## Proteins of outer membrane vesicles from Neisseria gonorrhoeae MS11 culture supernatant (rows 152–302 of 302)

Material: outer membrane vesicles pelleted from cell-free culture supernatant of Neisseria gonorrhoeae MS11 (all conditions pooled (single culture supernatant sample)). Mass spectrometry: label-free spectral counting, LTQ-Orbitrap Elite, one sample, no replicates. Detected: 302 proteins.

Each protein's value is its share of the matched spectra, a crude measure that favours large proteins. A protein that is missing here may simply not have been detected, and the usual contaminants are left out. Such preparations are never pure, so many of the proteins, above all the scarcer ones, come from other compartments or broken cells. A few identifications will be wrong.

YdgA family protein (WP_003688997.1): 720 ppm; ATP-dependent chaperone ClpB (WP_003695056.1): 720 ppm; GTP cyclohydrolase I FolE2 (WP_017146743.1): 720 ppm; agmatinase (WP_003689368.1): 720 ppm; Membrane protein insertase YidC (yidC): 720 ppm; nitrite reductase, copper-containing (WP_014580268.1): 720 ppm; phospholipase D family protein (WP_010358244.1): 720 ppm; succinate--CoA ligase subunit alpha (WP_003688409.1): 720 ppm; dihydrolipoyl dehydrogenase (WP_003688389.1): 720 ppm; 50S ribosomal protein L19 (WP_002217809.1): 640 ppm; 50S ribosomal protein L25/general stress protein Ctc (WP_003694964.1): 640 ppm; D-alanyl-D-alanine carboxypeptidase/D-alanyl-D-alanine-endopeptidase (WP_003694761.1): 640 ppm; redox-regulated ATPase YchF (WP_003687306.1): 640 ppm; Large ribosomal subunit protein uL24 (rplX): 640 ppm; 50S ribosomal protein L4 (WP_003690088.1): 640 ppm; pilus assembly protein PilM (WP_003687356.1): 640 ppm; 50S ribosomal protein L10 (WP_003690107.1): 640 ppm; hypothetical protein (WP_003687850.1): 640 ppm; 50S ribosomal protein L16 (WP_002215430.1): 640 ppm; valine--tRNA ligase (WP_003696189.1): 640 ppm; TonB-dependent receptor (WP_025463973.1): 640 ppm; bifunctional aconitate hydratase 2/2-methylisocitrate dehydratase (WP_003689681.1): 640 ppm; bacterioferritin (WP_002213535.1): 640 ppm; polyamine ABC transporter substrate-binding protein (WP_003689720.1): 640 ppm; cytochrome c4 (WP_003687359.1): 560 ppm.
malate:quinone oxidoreductase (WP_003686866.1): 560 ppm; DUF560 domain-containing protein (WP_003691365.1): 560 ppm; signal recognition particle-docking protein FtsY (WP_003696286.1): 560 ppm; peptidylprolyl isomerase (WP_003687796.1): 560 ppm; phosphoenolpyruvate carboxylase (WP_017147179.1): 560 ppm; cytochrome-c oxidase, cbb3-type subunit III (WP_003695664.1): 560 ppm; protein-export chaperone SecB (WP_003694765.1): 560 ppm; Large ribosomal subunit protein bL21 (rplU): 560 ppm; 2-isopropylmalate synthase (WP_003704087.1): 560 ppm; pilus assembly protein PilP (WP_003687351.1): 560 ppm; polymorphic toxin MafB class 3 (WP_017147300.1): 560 ppm; branched-chain-amino-acid transaminase (WP_003689799.1): 560 ppm; cytochrome c (WP_003688008.1): 560 ppm; type IV pilus biogenesis/stability protein PilW (WP_003688950.1): 560 ppm; glutamine-hydrolyzing GMP synthase (WP_003687175.1): 560 ppm; lytic transglycosylase domain-containing protein (WP_003687130.1): 480 ppm; Succinate--CoA ligase [ADP-forming] subunit beta (sucC): 480 ppm; Asp-tRNA(Asn)/Glu-tRNA(Gln) amidotransferase subunit GatA (WP_003695392.1): 480 ppm; aminopeptidase P family protein (WP_010360673.1): 480 ppm; outer membrane beta-barrel protein (WP_080229120.1): 480 ppm; hypothetical protein (WP_003687855.1): 480 ppm; Serine hydroxymethyltransferase (glyA): 480 ppm; MacA family efflux pump subunit (WP_003689303.1): 480 ppm; glutamine-hydrolyzing carbamoyl-phosphate synthase small subunit (WP_003694721.1): 480 ppm; PilW family protein (WP_003694978.1): 480 ppm.
four-helix bundle copper-binding protein (WP_003689877.1): 480 ppm; 3-isopropylmalate dehydrogenase, partial (WP_003688811.1): 480 ppm; Leucine--tRNA ligase (leuS): 480 ppm; 30S ribosomal protein S1 (WP_003688934.1): 480 ppm; 50S ribosomal protein L2 (WP_003690083.1): 480 ppm; PilT/PilU family type 4a pilus ATPase (WP_003690199.1): 480 ppm; DNA gyrase subunit A (WP_003688895.1): 400 ppm; preprotein translocase subunit YajC (WP_003687494.1): 400 ppm; protease HtpX (WP_010357358.1): 400 ppm; cell division protein FtsA (WP_003689434.1): 400 ppm; ATP synthase gamma chain (atpG): 400 ppm; copper chaperone PCu(A)C (WP_003689657.1): 400 ppm; Phosphoserine aminotransferase (serC): 400 ppm; 50S ribosomal protein L27 (WP_003689821.1): 400 ppm; 2,3-diphosphoglycerate-dependent phosphoglycerate mutase (WP_003689726.1): 400 ppm; polymorphic toxin MafB class 3 (WP_017147296.1): 400 ppm; nucleotide exchange factor GrpE (WP_002214370.1): 400 ppm; 50S ribosomal protein L18 (WP_002215441.1): 400 ppm; 30S ribosomal protein S11 (WP_002216249.1): 400 ppm; 3'-5' exonuclease (WP_003686851.1): 400 ppm; FixH family protein (WP_003688232.1): 400 ppm; Large ribosomal subunit protein uL5 (rplE): 400 ppm; methionine--tRNA ligase (WP_003696311.1): 400 ppm; hypothetical protein (WP_003688538.1): 400 ppm; ferredoxin--NADP reductase (WP_003688792.1): 400 ppm.
penicillin-binding protein 1A (WP_003690571.1): 400 ppm; phosphoethanolamine transferase (WP_003693549.1): 400 ppm; translation elongation factor 4 (WP_003694904.1): 400 ppm; 30S ribosomal protein S9 (WP_003686946.1): 400 ppm; 3-methyl-2-oxobutanoate hydroxymethyltransferase (WP_003687894.1): 400 ppm; DUF302 domain-containing protein (WP_003687780.1): 400 ppm; acetyl-CoA carboxylase biotin carboxylase subunit (WP_003687264.1): 400 ppm; adenylosuccinate synthase (WP_020997314.1): 400 ppm; aspartate/tyrosine/aromatic aminotransferase (WP_020997381.1): 320 ppm; outer membrane beta-barrel protein (WP_017147171.1): 320 ppm; chorismate synthase (WP_003691663.1): 320 ppm; 2-hydroxyacid dehydrogenase (WP_003691673.1): 320 ppm; glutamate-1-semialdehyde 2,1-aminomutase (WP_003692485.1): 320 ppm; inorganic phosphate transporter (WP_003693510.1): 320 ppm; Homoserine dehydrogenase (NGO_0779): 320 ppm; 30S ribosomal protein S4 (WP_002215455.1): 320 ppm; KRHB4_HUMAN: 320 ppm; glutathione S-transferase N-terminal domain-containing protein (WP_003687122.1): 320 ppm; beta-ketoacyl-ACP synthase II (WP_003689969.1): 320 ppm; septum site-determining protein MinD (WP_003696194.1): 320 ppm; peptide deformylase (WP_003705347.1): 320 ppm; membrane integrity-associated transporter subunit PqiC (WP_003691649.1): 320 ppm; sodium-dependent transporter (WP_003690399.1): 320 ppm; 50S ribosomal protein L11 (WP_003690112.1): 320 ppm; phosphoribosylformylglycinamidine synthase (WP_017147280.1): 320 ppm.
cell division protein FtsZ (WP_003689432.1): 320 ppm; proline--tRNA ligase (WP_003688993.1): 320 ppm; single-stranded DNA-binding protein (WP_003695064.1): 320 ppm; aspartate ammonia-lyase (WP_003691363.1): 320 ppm; NADP-dependent isocitrate dehydrogenase (WP_003690946.1): 320 ppm; DUF3108 domain-containing protein (WP_003689669.1): 320 ppm; TonB-dependent receptor (WP_003689008.1): 320 ppm; Asp-tRNA(Asn)/Glu-tRNA(Gln) amidotransferase subunit GatB (WP_003688837.1): 320 ppm; translational GTPase TypA (WP_003688609.1): 320 ppm; cell division protein ZipA (WP_003687577.1): 320 ppm; tyrosine--tRNA ligase (WP_003687313.1): 320 ppm; triose-phosphate isomerase (WP_003687222.1): 320 ppm; Rne/Rng family ribonuclease (WP_003690337.1): 320 ppm; Enoyl-[acyl-carrier-protein] reductase [NADH] FabI (fabI): 320 ppm; thioredoxin-disulfide reductase (WP_003688968.1): 320 ppm; ribonucleoside-diphosphate reductase subunit alpha (WP_003688923.1): 320 ppm; Dihydroxy-acid dehydratase (ilvD): 320 ppm; signal peptidase I (WP_003687750.1): 320 ppm; serine hydrolase (WP_003687718.1): 320 ppm; DNA polymerase I (WP_003687077.1): 320 ppm; Elongation factor Ts (tsf): 320 ppm; siderophore ABC transporter substrate-binding protein (WP_003687054.1): 320 ppm; Protein TonB (tonB): 240 ppm; hypothetical protein (WP_010360393.1): 240 ppm; hypothetical protein (WP_003690747.1): 240 ppm.
50S ribosomal protein L9 (WP_002232586.1): 240 ppm; TonB-dependent receptor (WP_003687055.1): 240 ppm; Acetyl-coenzyme A carboxylase carboxyl transferase subunit alpha (accA): 240 ppm; HU family DNA-binding protein (WP_003688640.1): 240 ppm; DUF4189 domain-containing protein (WP_003688962.1): 240 ppm; C40 family peptidase (WP_010358242.1): 240 ppm; Small ribosomal subunit protein uS12 (rpsL): 240 ppm; nitrous oxide reductase accessory protein NosL (WP_003689238.1): 240 ppm; DUF560 domain-containing protein (WP_003687087.1): 240 ppm; murein transglycosylase A (WP_003696304.1): 240 ppm; biosynthetic-type acetolactate synthase large subunit (WP_003689687.1): 240 ppm; haemoglobin-haptoglobin-utilization protein HupB (WP_003687084.1): 240 ppm; protein translocase subunit SecD (WP_003687495.1): 240 ppm; rhodanese-like domain-containing protein (WP_003687781.1): 240 ppm; bacterioferritin (WP_003688620.1): 240 ppm; 3-deoxy-8-phosphooctulonate synthase (WP_003688911.1): 240 ppm; aspartate--tRNA ligase (WP_003689374.1): 240 ppm; 2,3,4,5-tetrahydropyridine-2,6-dicarboxylate N-succinyltransferase (WP_003689804.1): 240 ppm; hypothetical protein (WP_003695506.1): 240 ppm; DUF560 domain-containing protein (WP_003689846.1): 240 ppm; 30S ribosomal protein S3 (WP_003690079.1): 240 ppm; type I restriction enzyme HsdR N-terminal domain-containing protein (WP_003691428.1): 240 ppm; OmpH family outer membrane protein (WP_003694313.1): 240 ppm; type IV pilus modification protein PilV (WP_003694976.1): 240 ppm; Transaldolase (tal): 240 ppm.
helix-hairpin-helix domain-containing protein (WP_162098120.1): 240 ppm.